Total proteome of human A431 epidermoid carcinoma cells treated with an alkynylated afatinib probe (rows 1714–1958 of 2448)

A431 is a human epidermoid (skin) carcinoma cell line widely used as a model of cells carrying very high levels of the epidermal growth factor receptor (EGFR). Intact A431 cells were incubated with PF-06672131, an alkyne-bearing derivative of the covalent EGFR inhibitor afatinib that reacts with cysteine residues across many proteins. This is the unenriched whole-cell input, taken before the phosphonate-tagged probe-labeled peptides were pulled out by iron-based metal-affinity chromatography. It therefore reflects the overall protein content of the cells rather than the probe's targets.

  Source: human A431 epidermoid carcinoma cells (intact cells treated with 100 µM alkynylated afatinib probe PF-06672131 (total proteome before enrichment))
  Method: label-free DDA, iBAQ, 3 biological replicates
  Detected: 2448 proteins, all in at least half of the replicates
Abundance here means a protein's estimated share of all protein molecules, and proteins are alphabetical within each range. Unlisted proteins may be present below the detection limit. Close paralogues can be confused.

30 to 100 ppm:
gene	description
ABI1/ABI2	Abl interactor 1
ACAD9	Complex I assembly factor ACAD9, mitochondrial
ACAP1	Arf-GAP with coiled-coil, ANK repeat and PH domain-containing protein 1
ACBD3	Golgi resident protein GCP60
ACSL3	Fatty acid CoA ligase Acsl3
ADAR	Double-stranded RNA-specific adenosine deaminase
AK6	Adenylate kinase isoenzyme 6
ARFGAP2	ADP-ribosylation factor GTPase-activating protein 2
ARL6IP5	PRA1 family protein 3
ARMC10	Armadillo repeat-containing protein 10
ARPP19/ENSA	cAMP-regulated phosphoprotein 19
ATAD1	Outer mitochondrial transmembrane helix translocase
ATAD3A	ATPase family AAA domain-containing protein 3A
BAG3	BAG family molecular chaperone regulator 3
BAIAP2L1	BAR/IMD domain-containing adapter protein 2-like 1
BNIP1	Vesicle transport protein SEC20
C8orf33	UPF0488 protein C8orf33
CALD1	Caldesmon
CAPZA2	F-actin-capping protein subunit alpha-2
CARM1	Histone-arginine methyltransferase CARM1
CAST	Calpastatin
CBFB	Core-binding factor subunit beta
CC2D1A	Coiled-coil and C2 domain-containing protein 1A
CCDC86	Coiled-coil domain-containing protein 86
CCNB1	G2/mitotic-specific cyclin-B1
CDC73	Parafibromin
CDH1	Cadherin-1
CEP43	Centrosomal protein 43
CFAP20	Cilia- and flagella-associated protein 20
CHAF1B	Chromatin assembly factor 1 subunit B
CHERP	Calcium homeostasis endoplasmic reticulum protein
CHRAC1	Chromatin accessibility complex protein 1
CIAO2B	Cytosolic iron-sulfur assembly component 2B
CIRBP	Cold-inducible RNA-binding protein
CLPTM1	Putative lipid scramblase CLPTM1
CNOT1	CCR4-NOT transcription complex subunit 1
CPOX	Oxygen-dependent coproporphyrinogen-III oxidase, mitochondrial
CPSF2	Cleavage and polyadenylation specificity factor subunit 2
CTSA	Lysosomal protective protein
CTSB	Cathepsin B
CUL2	Cullin-2
CUL4A	Cullin-4A
CUL4B	Cullin-4B
CYFIP1	Cytoplasmic FMR1-interacting protein 1
DARS2	Aspartate--tRNA ligase, mitochondrial
DBI	Acyl-CoA-binding protein
DDX27	Probable ATP-dependent RNA helicase DDX27
DERA	Deoxyribose-phosphate aldolase
DHRS7	Dehydrogenase/reductase SDR family member 7
DNAH8	Dynein axonemal heavy chain 8
DNAJC3	DnaJ homolog subfamily C member 3
DNPEP	Aspartyl aminopeptidase
DYNC1LI1	Cytoplasmic dynein 1 light intermediate chain 1
EDC4	Enhancer of mRNA-decapping protein 4
EEFSEC	Selenocysteine-specific elongation factor
EIF2B3	Translation initiation factor eIF2B subunit gamma
ELOVL5	Very long chain fatty acid elongase 5
EMC1	ER membrane protein complex subunit 1
EMC2	ER membrane protein complex subunit 2
EMC7	Endoplasmic reticulum membrane protein complex subunit 7
EML4	Echinoderm microtubule-associated protein-like 4
ENOPH1	Enolase-phosphatase E1
ENY2	Transcription and mRNA export factor ENY2
EPS15L1	Epidermal growth factor receptor substrate 15-like 1
EXOSC1	Exosome complex component CSL4
EXOSC2	Exosome complex component RRP4
FAF1	FAS-associated factor 1
FDFT1	Squalene synthase
FHL2	Four and a half LIM domains protein 2
FLOT2	Flotillin-2
FRG1	Protein FRG1
GALE	UDP-glucose 4-epimerase
GINS2	DNA replication complex GINS protein PSF2
GNAI2	Guanine nucleotide-binding protein G(i) subunit alpha-2
GNS	N-acetylglucosamine-6-sulfatase
GPX8	Probable glutathione peroxidase 8
HACD3	Very-long-chain (3R)-3-hydroxyacyl-CoA dehydratase 3
HBS1L	HBS1-like protein
HCLS1	Hematopoietic lineage cell-specific protein
HDGFL2	Hepatoma-derived growth factor-related protein 2
HEATR1	HEAT repeat-containing protein 1
HERC4	Probable E3 ubiquitin-protein ligase HERC4
HEXA	Beta-hexosaminidase subunit alpha
HLA-C	HLA class I histocompatibility antigen, C alpha chain
HMBS	Porphobilinogen deaminase
HMGCL	Hydroxymethylglutaryl-CoA lyase, mitochondrial
HMOX2	Heme oxygenase 2
HSDL2	Hydroxysteroid dehydrogenase-like protein 2
ICAM1	Intercellular adhesion molecule 1
IDH3B	Isocitrate dehydrogenase [NAD] subunit beta, mitochondrial
IFI30	Gamma-interferon-inducible lysosomal thiol reductase
ILK	Scaffold protein ILK
ILKAP	Integrin-linked kinase-associated serine/threonine phosphatase 2C
IMP3	U3 small nucleolar ribonucleoprotein protein IMP3
IRF2BPL	Probable E3 ubiquitin-protein ligase IRF2BPL
ITM2B	Integral membrane protein 2B
KIF11	Kinesin-like protein KIF11
KTN1	Kinectin
LAD1	Ladinin-1
LAMTOR1	Ragulator complex protein LAMTOR1
LARP1	La-related protein 1
LARP4	La-related protein 4
LBR	Delta(14)-sterol reductase LBR
LPP	Lipoma-preferred partner
LRRC1	Leucine-rich repeat-containing protein 1
LUC7L	Putative RNA-binding protein Luc7-like 1
LYN	Tyrosine-protein kinase Lyn
LYPLA2	Acyl-protein thioesterase 2
LZTFL1	Leucine zipper transcription factor-like protein 1
M6PR	Cation-dependent mannose-6-phosphate receptor
MAPK14	Mitogen-activated protein kinase 14
MMUT	Methylmalonyl-CoA mutase, mitochondrial
MRGBP	MRG/MORF4L-binding protein
MRI1	Methylthioribose-1-phosphate isomerase
MRPL13	Large ribosomal subunit protein uL13m
MRPL28	Large ribosomal subunit protein bL28m
MRPL3	Large ribosomal subunit protein uL3m
MRPL38	Large ribosomal subunit protein mL38
MRPL44	Large ribosomal subunit protein mL44
MRPL45	Large ribosomal subunit protein mL45
MRPS16	Small ribosomal subunit protein bS16m
MRPS23	Small ribosomal subunit protein mS23
MRPS28	Small ribosomal subunit protein bS1m
MRPS31	Small ribosomal subunit protein mS31
MRPS34	Small ribosomal subunit protein mS34
MRPS6	Small ribosomal subunit protein bS6m
MRPS7	Small ribosomal subunit protein uS7m
MSH6	DNA mismatch repair protein Msh6
MTDH	Protein LYRIC
MTX1	Metaxin-1
MVK	Mevalonate kinase
MZT2B/MZT2A	Mitotic-spindle organizing protein 2B
NAT10	RNA cytidine acetyltransferase
NCBP1	Nuclear cap-binding protein subunit 1
NDUFA6	NADH dehydrogenase [ubiquinone] 1 alpha subcomplex subunit 6
NHLRC2	NHL repeat-containing protein 2
NIBAN1	Protein Niban 1
NIP7	60S ribosome subunit biogenesis protein NIP7 homolog
NIT1	Deaminated glutathione amidase
NLN	Neurolysin, mitochondrial
NOB1	RNA-binding protein NOB1
NOC4L	Nucleolar complex protein 4 homolog
NOP16	Nucleolar protein 16
NQO2	Ribosyldihydronicotinamide dehydrogenase [quinone]
NRBP1	Nuclear receptor-binding protein
NUDT2	Bis(5'-nucleosyl)-tetraphosphatase [asymmetrical]
NUMB	Protein numb homolog
NUP85	Nuclear pore complex protein Nup85
NUP98	Nuclear pore complex protein Nup98-Nup96
OPA1	Dynamin-like GTPase OPA1, mitochondrial
OXCT1	Succinyl-CoA:3-ketoacid coenzyme A transferase 1, mitochondrial
PARN	Poly(A)-specific ribonuclease PARN
PBDC1	Protein PBDC1
PCYT2	Ethanolamine-phosphate cytidylyltransferase
PDCL3	Phosducin-like protein 3
PDE12	2',5'-phosphodiesterase 12
PHACTR3	Phosphatase and actin regulator 3
PICALM	Phosphatidylinositol-binding clathrin assembly protein
PIGT	GPI-anchor transamidase component PIGT
PITRM1	Presequence protease, mitochondrial
PLD3	5'-3' exonuclease PLD3
PLOD3	Multifunctional procollagen lysine hydroxylase and glycosyltransferase LH3
PNPO	Pyridoxine-5'-phosphate oxidase
POFUT1	GDP-fucose protein O-fucosyltransferase 1
POLA2	DNA polymerase alpha subunit B
POLDIP2	Polymerase delta-interacting protein 2
POLR2D	DNA-directed RNA polymerase II subunit RPB4
PPP1R12A	Protein phosphatase 1 regulatory subunit 12A
PPP3CA	Protein phosphatase 3 catalytic subunit alpha
PPP4R2	Serine/threonine-protein phosphatase 4 regulatory subunit 2
PPP5C	Serine/threonine-protein phosphatase 5
PPP6C	Serine/threonine-protein phosphatase 6 catalytic subunit
PREB	Guanine nucleotide-exchange factor SEC12
PRPSAP1	Phosphoribosyl pyrophosphate synthase-associated protein 1
PRPSAP2	Phosphoribosyl pyrophosphate synthase-associated protein 2
PRRC1	Protein PRRC1
PSAP	Prosaposin
PSIP1	PC4 and SFRS1-interacting protein
PSMD10	26S proteasome non-ATPase regulatory subunit 10
PSMF1	Proteasome inhibitor PI31 subunit
PTGR2	Prostaglandin reductase 2
PWP2	Periodic tryptophan protein 2 homolog
PYHIN1	Pyrin and HIN domain-containing protein 1
QDPR	Dihydropteridine reductase
QTRT2	Queuine tRNA-ribosyltransferase accessory subunit 2
RAB3GAP2	Rab3 GTPase-activating protein non-catalytic subunit
RAB5B	Ras-related protein Rab-5B
RANBP2	E3 SUMO-protein ligase RanBP2
RBMS2	RNA-binding motif, single-stranded-interacting protein 2
RP2	Protein XRP2
RPAP3	RNA polymerase II-associated protein 3
RPL7L1	Ribosomal protein uL30-like
RSU1	Ras suppressor protein 1
SAMM50	Sorting and assembly machinery component 50 homolog
SDCBP	Syntenin-1
SDF4	45 kDa calcium-binding protein
SEC23A	Protein transport protein Sec23A
SEPTIN10	Septin-10
SHMT1	Serine hydroxymethyltransferase, cytosolic
SNRNP40	U5 small nuclear ribonucleoprotein 40 kDa protein
SOX15	Transcription factor SOX-15
SRP19	Signal recognition particle 19 kDa protein
SRRM2	Serine/arginine repetitive matrix protein 2
STX12	Syntaxin-12
STXBP2	Syntaxin-binding protein 2
STXBP3	Syntaxin-binding protein 3
SULT1A1/SULT1A2	Sulfotransferase 1A1
TACO1	Translational activator of cytochrome c oxidase 1
TATDN1	Deoxyribonuclease TATDN1
TBL1XR1	F-box-like/WD repeat-containing protein TBL1XR1
TBL3	Transducin beta-like protein 3
TCERG1	Transcription elongation regulator 1
THEM6	Protein THEM6
THOC3	THO complex subunit 3
TIMM23/TIMM23B	Mitochondrial import inner membrane translocase subunit Tim23
TIPRL	TIP41-like protein
TM9SF4	Transmembrane 9 superfamily member 4
TMED2	Transmembrane emp24 domain-containing protein 2
TMEM70	Transmembrane protein 70, mitochondrial
TMX2	Thioredoxin-related transmembrane protein 2
TPX2	Targeting protein for Xklp2
TRIM16/TRIM16L	Tripartite motif-containing protein 16
TRIM33	E3 ubiquitin-protein ligase TRIM33
TRMT6	tRNA (adenine(58)-N(1))-methyltransferase non-catalytic subunit TRM6
TSG101	Tumor susceptibility gene 101 protein
TSPO	Translocator protein
TUBB2A/TUBB2B	Tubulin beta-2A chain
TUBG2/TUBG1	Tubulin gamma-2 chain
TXLNG	Gamma-taxilin
UBE2O	(E3-independent) E2 ubiquitin-conjugating enzyme
UBE2S	Ubiquitin-conjugating enzyme E2 S
UBXN4	UBX domain-containing protein 4
USP9X	Ubiquitin carboxyl-terminal hydrolase 9X
UTP4	U3 small nucleolar RNA-associated protein 4 homolog
VAPB	Vesicle-associated membrane protein-associated protein B/C
VPS37B	Vacuolar protein sorting-associated protein 37B
WASF2/WASF3	Actin-binding protein WASF2
WDR3	WD repeat-containing protein 3
WDR4	tRNA (guanine-N(7)-)-methyltransferase non-catalytic subunit WDR4
WDR74	WD repeat-containing protein 74
WTAP	Pre-mRNA-splicing regulator WTAP
XPO7	Exportin-7
XPOT	Exportin-T
YLPM1	YLP motif-containing protein 1
ZC3H15	Zinc finger CCCH domain-containing protein 15